**APZ42_019006 (Putative Nodal modulator 2) in Daphnia magna**

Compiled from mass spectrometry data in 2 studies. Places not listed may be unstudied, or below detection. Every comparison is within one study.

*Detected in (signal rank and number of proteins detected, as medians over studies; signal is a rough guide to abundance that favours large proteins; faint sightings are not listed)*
• gut: #1200 of 5000 (1 study)
• whole organism: #990 of 2300 (1 study)
• whole body: #1500 of 4400 (1 study)